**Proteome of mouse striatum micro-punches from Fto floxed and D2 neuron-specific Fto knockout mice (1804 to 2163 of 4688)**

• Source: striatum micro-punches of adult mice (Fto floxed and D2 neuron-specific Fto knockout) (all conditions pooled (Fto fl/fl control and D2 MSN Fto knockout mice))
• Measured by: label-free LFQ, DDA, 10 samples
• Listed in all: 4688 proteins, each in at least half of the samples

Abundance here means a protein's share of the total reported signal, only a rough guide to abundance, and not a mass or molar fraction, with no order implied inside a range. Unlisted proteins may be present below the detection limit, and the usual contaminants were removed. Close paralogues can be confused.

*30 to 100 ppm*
gene_name,name
Abce1,ATP-binding cassette sub-family E member 1
Abhd6,Monoacylglycerol lipase ABHD6
Abl2,Tyrosine-protein kinase ABL2
Acad8,"Isobutyryl-CoA dehydrogenase, mitochondrial"
Acp1,Low molecular weight phosphotyrosine protein phosphatase
Acsl3,Fatty acid CoA ligase Acsl3
Acss1,"Acetyl-coenzyme A synthetase 2-like, mitochondrial"
Actr10,Actin-related protein 10
Acy1,Aminoacylase-1
Acyp1,Acylphosphatase-1
Acyp2,Acylphosphatase-2
Adap1,ArfGAP with dual PH domains 1
Adcy9,Adenylate cyclase type 9
Adgrb3,Adhesion G protein-coupled receptor B3
Adgrl3,Adhesion G protein-coupled receptor L3
Ado,2-aminoethanethiol dioxygenase
Adprh,ADP-ribosylhydrolase ARH1
Adprs,ADP-ribosylhydrolase ARH3
Adss1,Adenylosuccinate synthetase isozyme 1
Agap1,"Arf-GAP with GTPase, ANK repeat and PH domain-containing protein 1"
Agl,Glycogen debranching enzyme
Agpat3,1-acyl-sn-glycerol-3-phosphate acyltransferase gamma
Aimp1,Aminoacyl tRNA synthase complex-interacting multifunctional protein 1
Aip,AH receptor-interacting protein
Ajm1,Apical junction component 1 homolog
Ak4,"Adenylate kinase 4, mitochondrial"
Akr7a2,Aflatoxin B1 aldehyde reductase member 2
Alad,Delta-aminolevulinic acid dehydratase
Aldh18a1,Delta-1-pyrroline-5-carboxylate synthase
Aldh3a2,Aldehyde dehydrogenase family 3 member A2
Amer2,APC membrane recruitment protein 2
Ank1,Ankyrin-1
Ap2s1,AP-2 complex subunit sigma
Ap3s1,AP-3 complex subunit sigma-1
Apba1,Amyloid-beta A4 precursor protein-binding family A member 1
Apeh,Acylamino-acid-releasing enzyme
Apex1,DNA repair nuclease/redox regulator APEX1
Api5,Apoptosis inhibitor 5
Aplp1,Amyloid beta precursor like protein 1
Arcn1,Coatomer subunit delta
Arf6,ADP-ribosylation factor 6
Arhgap21,Rho GTPase-activating protein 21
Arhgap26,Rho GTPase-activating protein 26
Arl3,ADP-ribosylation factor-like protein 3
Arpin,Arpin
Asns,Asparagine synthetase [glutamine-hydrolyzing]
Aspscr1,Tether containing UBX domain for GLUT4
Atad1,Outer mitochondrial transmembrane helix translocase
Atat1,Alpha-tubulin N-acetyltransferase 1
Atg2b,Autophagy-related protein 2 homolog B
Atg3,Ubiquitin-like-conjugating enzyme ATG3
Atox1,Copper transport protein ATOX1
Atp6ap2,Renin receptor
Atxn2l,Ataxin-2-like protein
Babam1,BRISC and BRCA1-A complex member 1
Bcat1,"Branched-chain-amino-acid aminotransferase, cytosolic"
Bltp3b,Bridge-like lipid transfer protein family member 3B
Bola2,BolA-like protein 2
Btf3l4,Transcription factor BTF3 homolog 4
Bub3,Mitotic checkpoint protein BUB3
C1qb,Complement C1q subcomponent subunit B
C1qc,Complement C1q subcomponent subunit C
Cacnb3,Voltage-dependent L-type calcium channel subunit beta-3
Cacng8,Voltage-dependent calcium channel gamma-8 subunit
Cadps2,Calcium-dependent secretion activator 2
Camsap2,Calmodulin-regulated spectrin-associated protein 2
Capn2,Calpain-2 catalytic subunit
Carmil2,"Capping protein, Arp2/3 and myosin-I linker protein 2"
Cars1,"Cysteine--tRNA ligase, cytoplasmic"
Cc2d1a,Coiled-coil and C2 domain-containing protein 1A
Ccdc88a,Girdin
Ccdc93,Coiled-coil domain-containing protein 93
Cd9,CD9 antigen
Cdc42bpa,Serine/threonine-protein kinase MRCK alpha
Cdc42ep4,Cdc42 effector protein 4
Cfap36,Cilia- and flagella-associated protein 36
Cfdp1,Craniofacial development protein 1
Chchd2,Coiled-coil-helix-coiled-coil-helix domain-containing protein 2
Chmp3,Charged multivesicular body protein 3
Chmp5,Charged multivesicular body protein 5
Chrm1,Muscarinic acetylcholine receptor M1
Ciapin1,Anamorsin
Cmas,N-acylneuraminate cytidylyltransferase
Cnot1,CCR4-NOT transcription complex subunit 1
Cntn4,Contactin-4
Col4a2,Collagen alpha-2(IV) chain
Cops6,COP9 signalosome complex subunit 6
Coq3,"Ubiquinone biosynthesis O-methyltransferase, mitochondrial"
Cpne1,Copine-1
Cpne4,Copine-4
Cpped1,Serine/threonine-protein phosphatase CPPED1
Csnk1d,Casein kinase I isoform delta
Ctnnd1,Catenin delta-1
Cul4b,Cullin-4B
Cyb5r1,NADH-cytochrome b5 reductase 1
D430041D05Rik,RIKEN cDNA D430041D05 gene
Dab2ip,Disabled homolog 2-interacting protein
Dbt,"Lipoamide acyltransferase component of branched-chain alpha-keto acid dehydrogenase complex, mitochondrial"
Dclk2,Serine/threonine-protein kinase DCLK2
Dctn5,Dynactin subunit 5
Ddah2,Putative hydrolase DDAH2
Dhrs4,Dehydrogenase/reductase SDR family member 4
Dhx15,ATP-dependent RNA helicase DHX15
Dlgap1,Disks large-associated protein 1
Dock10,Dedicator of cytokinesis protein 10
Dock3,Dedicator of cytokinesis protein 3
Eci2,Enoyl-CoA delta isomerase 2
Eif2s2,Eukaryotic translation initiation factor 2 subunit 2
Eif3d,Eukaryotic translation initiation factor 3 subunit D
Eif3e,Eukaryotic translation initiation factor 3 subunit E
Eif3i,Eukaryotic translation initiation factor 3 subunit I
Eif5,Eukaryotic translation initiation factor 5
Eipr1,EARP and GARP complex-interacting protein 1
Elfn2,Protein phosphatase 1 regulatory subunit 29
Elmo1,Engulfment and cell motility protein 1
Eml1,Echinoderm microtubule-associated protein-like 1
Enpp6,Glycerophosphocholine cholinephosphodiesterase ENPP6
Epdr1,Mammalian ependymin-related protein 1
Ephx1,Epoxide hydrolase 1
Eps15,Epidermal growth factor receptor substrate 15
Erc1,ELKS/Rab6-interacting/CAST family member 1
Erh,Enhancer of rudimentary homolog
Erp44,Endoplasmic reticulum resident protein 44
Etf1,Eukaryotic peptide chain release factor subunit 1
Evl,Ena/VASP-like protein
Ewsr1,RNA-binding protein EWS
Exoc2,Exocyst complex component 2
Exog,"Nuclease EXOG, mitochondrial"
Fam171a2,Protein FAM171A2
Fam177a1,Protein FAM177A1
Fam98b,Protein FAM98B
Farsa,Phenylalanine--tRNA ligase alpha subunit
Farsb,Phenylalanine--tRNA ligase beta subunit
Fbxo2,F-box only protein 2
Fbxo41,F-box only protein 41
Fdps,Farnesyl pyrophosphate synthase
Fgf12,Fibroblast growth factor 12
Fkbp2,Peptidyl-prolyl cis-trans isomerase FKBP2
Fnbp1l,Formin-binding protein 1-like
Fsd1l,FSD1-like protein
Fxr1,RNA-binding protein FXR1
Gabbr1,Gamma-aminobutyric acid type B receptor subunit 1
Gabrb3,Gamma-aminobutyric acid receptor subunit beta-3
Gapvd1,GTPase-activating protein and VPS9 domain-containing protein 1
Gdpd1,Lysophospholipase D GDPD1
Gjc3,Gap junction gamma-3 protein
Glrx,Glutaredoxin-1
Gmppb,Mannose-1-phosphate guanylyltransferase catalytic subunit beta
Gnpda1,Glucosamine-6-phosphate deaminase 1
Gorasp2,Golgi reassembly-stacking protein 2
Gpc1,Glypican-1
Gria3,Glutamate receptor 3
Grm2,Metabotropic glutamate receptor 2
Grpel1,"GrpE protein homolog 1, mitochondrial"
Gtpbp1,GTP-binding protein 1
H2az2/H2az1,Histone H2A.V
Hcn2,Potassium/sodium hyperpolarization-activated cyclic nucleotide-gated channel 2
Hdhd2,Haloacid dehalogenase-like hydrolase domain-containing protein 2
Hint2,Adenosine 5'-monophosphoramidase HINT2
Hmga1,High mobility group protein HMG-I/HMG-Y
Hmgb3,High mobility group protein B3
Hnrnpf,Heterogeneous nuclear ribonucleoprotein F
Hnrnph3,Heterogeneous nuclear ribonucleoprotein H3
Hnrnpul1,Heterogeneous nuclear ribonucleoprotein U-like protein 1
Hsbp1,Heat shock factor-binding protein 1
Hsd17b12,Very-long-chain 3-oxoacyl-CoA reductase
Ica1,Islet cell autoantigen 1
Inpp5a,Inositol polyphosphate-5-phosphatase A
Ipo9,Importin-9
Iqsec3,IQ motif and SEC7 domain-containing protein 3
Isca1,"Iron-sulfur cluster assembly 1 homolog, mitochondrial"
Isoc1,Isochorismatase domain-containing protein 1
Ist1,IST1 homolog
Itm2c,Integral membrane protein 2C
Jam3,Junctional adhesion molecule C
Jpt1,Jupiter microtubule associated homolog 1
Kcna1,Potassium voltage-gated channel subfamily A member 1
Kcnq2,"Potassium voltage-gated channel, subfamily Q, member 2"
Kctd16,BTB/POZ domain-containing protein KCTD16
Kif3a,Kinesin-like protein KIF3A
Kpna3,Importin subunit alpha-4
Lamtor1,Ragulator complex protein LAMTOR1
Larp1,La-related protein 1
Lgi3,Leucine-rich repeat LGI family member 3
Lin7b,Protein lin-7 homolog B
Llgl1,Lethal(2) giant larvae protein homolog 1
Lrrc59,Leucine-rich repeat-containing protein 59
Lsm5,U6 snRNA-associated Sm-like protein LSm5
Luc7l2,Putative RNA-binding protein Luc7-like 2
Lysmd2,LysM and putative peptidoglycan-binding domain-containing protein 2
Lzts3,Leucine zipper putative tumor suppressor 3
Magi1,"Membrane-associated guanylate kinase, WW and PDZ domain-containing protein 1"
Magi2,"Membrane-associated guanylate kinase, WW and PDZ domain-containing protein 2"
Map1s,Microtubule-associated protein 1S
Map2k6,Dual specificity mitogen-activated protein kinase kinase 6
Map6d1,MAP6 domain-containing protein 1
Mapk15,Mitogen-activated protein kinase 15
Marcksl1,MARCKS-related protein
Mark3,MAP/microtubule affinity-regulating kinase 3
Mast1,Microtubule-associated serine/threonine-protein kinase 1
Mast3,Microtubule-associated serine/threonine-protein kinase 3
Mcat,"Malonyl-CoA-acyl carrier protein transacylase, mitochondrial"
Me1,NADP-dependent malic enzyme
Mesd,LRP chaperone MESD
Mff,Mitochondrial fission factor
Micos13,MICOS complex subunit MIC13
Mlec,Malectin
Mmab,Corrinoid adenosyltransferase MMAB
Mpp1,55 kDa erythrocyte membrane protein
Mpst,3-mercaptopyruvate sulfurtransferase
Mras,Ras-related protein M-Ras
Mrps22,Small ribosomal subunit protein mS22
Msra,Mitochondrial peptide methionine sulfoxide reductase
Mtfr1l,Mitochondrial fission regulator 1-like
Nadk2,"NAD kinase 2, mitochondrial"
Nap1l1,Nucleosome assembly protein 1-like 1
Ndufa3,NADH dehydrogenase [ubiquinone] 1 alpha subcomplex subunit 3
Necab1,N-terminal EF-hand calcium-binding protein 1
Nedd8,Ubiquitin-like protein NEDD8
Nif3l1,NIF3-like protein 1
Nlgn3,Neuroligin-3
Nmral1,NmrA-like family domain-containing protein 1
Nos1,Nitric oxide synthase 1
Nptx1,Neuronal pentraxin-1
Nucb1,Nucleobindin-1
Nudcd3,NudC domain-containing protein 3
Nudt3,Diphosphoinositol polyphosphate phosphohydrolase 1
Nup93,Nuclear pore complex protein Nup93
Ocrl,Inositol polyphosphate 5-phosphatase OCRL
Oscp1,Protein OSCP1
Padi2,Protein-arginine deiminase type-2
Pafah1b3,Platelet-activating factor acetylhydrolase IB subunit alpha1
Paip1,Polyadenylate-binding protein-interacting protein 1
Pam,Peptidyl-glycine alpha-amidating monooxygenase
Pck2,"Phosphoenolpyruvate carboxykinase [GTP], mitochondrial"
Pdcd6,Programmed cell death protein 6
Pdk2,"[Pyruvate dehydrogenase (acetyl-transferring)] kinase isozyme 2, mitochondrial"
Pdxdc1,Pyridoxal-dependent decarboxylase domain-containing protein 1
Pex14,Peroxisomal membrane protein PEX14
Pex19,Peroxisomal biogenesis factor 19
Pfdn4,Prefoldin subunit 4
Pgam2,Phosphoglycerate mutase 2
Pgam5,"Serine/threonine-protein phosphatase PGAM5, mitochondrial"
Pgm3,Phosphoacetylglucosamine mutase
Pin1,Peptidyl-prolyl cis-trans isomerase NIMA-interacting 1
Pip4k2c,Phosphatidylinositol 5-phosphate 4-kinase type-2 gamma
Pkia,cAMP-dependent protein kinase inhibitor alpha
Pkig,cAMP-dependent protein kinase inhibitor gamma
Plcg1,"1-phosphatidylinositol 4,5-bisphosphate phosphodiesterase gamma-1"
Pmpcb,Mitochondrial-processing peptidase subunit beta
Pnp,Purine nucleoside phosphorylase
Pnpo,Pyridoxine-5'-phosphate oxidase
Ppp2r5a,Serine/threonine-protein phosphatase 2A 56 kDa regulatory subunit alpha isoform
Prkaca,cAMP-dependent protein kinase catalytic subunit alpha
Prmt5,Protein arginine N-methyltransferase 5
Prpf8,Pre-mRNA-processing-splicing factor 8
Prr36,Proline rich 36
Prrt3,Proline-rich transmembrane protein 3
Prune2,Protein prune homolog 2
Prxl2b,Prostamide/prostaglandin F synthase
Psma2,Proteasome subunit alpha type-2
Ptpn9,Tyrosine-protein phosphatase non-receptor type 9
Rab23,Ras-related protein Rab-23
Rab35,Ras-related protein Rab-35
Rad23a,UV excision repair protein RAD23 homolog A
Ranbp2,E3 SUMO-protein ligase RanBP2
Raph1,Ras association (RalGDS/AF-6) and pleckstrin homology domains 1
Rasgrf1,Ras-specific guanine nucleotide-releasing factor 1
Rbx1,E3 ubiquitin-protein ligase RBX1
Rcn1,Reticulocalbin-1
Rcn2,Reticulocalbin-2
Reps1,RalBP1-associated Eps domain-containing protein 1
Rheb,GTP-binding protein Rheb
Ric8a,Chaperone Ric-8A
Rnf11,RING finger protein 11
Rnf214,RING finger protein 214
Robo2,Roundabout homolog 2
Rpl10/Rpl10l,Large ribosomal subunit protein uL16
Rpl18a,Large ribosomal subunit protein eL20
Rpl23,Large ribosomal subunit protein uL14
Rpl28,Large ribosomal subunit protein eL28
Rpl32,Large ribosomal subunit protein eL32
Rps17,Small ribosomal subunit protein eS17
Rps21,Small ribosomal subunit protein eS21
Rps26,Small ribosomal subunit protein eS26
Rragc,Ras-related GTP-binding protein C
Scyl2,SCY1-like protein 2
Serpine2,Glia-derived nexin
Setd7,Histone-lysine N-methyltransferase SETD7
Sf1,Splicing factor 1
Sf3b1,Splicing factor 3B subunit 1
Sh3glb1,Endophilin-B1
Shisa7,Protein shisa-7
Slc10a4,Sodium/bile acid cotransporter 4
Slc1a4,Neutral amino acid transporter A
Slc24a2,Sodium/potassium/calcium exchanger 2
Slc25a1,"Tricarboxylate transport protein, mitochondrial"
Slc25a27,Mitochondrial uncoupling protein 4
Slc2a1,"Solute carrier family 2, facilitated glucose transporter member 1"
Slc44a1,Choline transporter-like protein 1
Slc4a3,Anion exchange protein 3
Slc6a7,Sodium-dependent proline transporter
Slc7a5,Large neutral amino acids transporter small subunit 1
Smap,Small acidic protein
Snu13,NHP2-like protein 1
Snx6,Sorting nexin-6
Spg7,Mitochondrial inner membrane m-AAA protease component paraplegin
Srpk2,SRSF protein kinase 2
Srsf4,Serine/arginine-rich splicing factor 4
Srsf7,Serine/arginine-rich splicing factor 7
Ssbp1,"Single-stranded DNA-binding protein, mitochondrial"
Stk26,Serine/threonine-protein kinase 26
Stk32c,Serine/threonine-protein kinase 32C
Stub1,E3 ubiquitin-protein ligase CHIP
Stxbp6,Syntaxin-binding protein 6
Svip,Small VCP/p97-interacting protein
Syncrip,Heterogeneous nuclear ribonucleoprotein Q
Synj2bp,Synaptojanin-2-binding protein
Syt12,Synaptotagmin-12
Syt2,Synaptotagmin-2
Taok1,Serine/threonine-protein kinase TAO1
Tars1,"Threonine--tRNA ligase 1, cytoplasmic"
Tecpr1,Tectonin beta-propeller repeat-containing protein 1
Tex2,Testis-expressed protein 2
Thrap3,Thyroid hormone receptor-associated protein 3
Tkfc,Triokinase/FMN cyclase
Tmcc2,Transmembrane and coiled-coil domains protein 2
Tmem163,Transmembrane protein 163
Tmem256,Transmembrane protein 256
Tmx1,Thioredoxin-related transmembrane protein 1
Tmx3,Protein disulfide-isomerase TMX3
Tnpo2,Transportin-2
Top1,DNA topoisomerase 1
Tpm4,Tropomyosin alpha-4 chain
Trappc3,Trafficking protein particle complex subunit 3
Trim46,Tripartite motif-containing protein 46
Trim9,E3 ubiquitin-protein ligase TRIM9
Tsc2,Tuberin
Tsfm,"Elongation factor Ts, mitochondrial"
Tsn,Translin
Tsnax,Translin-associated protein X
Tut1,Speckle targeted PIP5K1A-regulated poly(A) polymerase
Txnrd2,"Thioredoxin reductase 2, mitochondrial"
Uba3,NEDD8-activating enzyme E1 catalytic subunit
Uba6,Ubiquitin-like modifier-activating enzyme 6
Ube2i,SUMO-conjugating enzyme UBC9
Ube3a,Ubiquitin-protein ligase E3A
Uqcrh,"Cytochrome b-c1 complex subunit 6, mitochondrial"
Usp15,Ubiquitin carboxyl-terminal hydrolase 15
Vbp1,Prefoldin subunit 3
Vps11,Vacuolar protein sorting-associated protein 11 homolog
Vps33b,Vacuolar protein sorting-associated protein 33B
Vps4a,Vacuolar protein sorting-associated protein 4A
Vps51,Vacuolar protein sorting-associated protein 51 homolog
Vti1b,Vesicle transport through interaction with t-SNAREs homolog 1B
Wasf3,Actin-binding protein WASF3
Wdfy1,WD repeat and FYVE domain-containing protein 1
Wdfy3,WD repeat and FYVE domain-containing protein 3
Wnk1,Serine/threonine-protein kinase WNK1
Zyx,Zyxin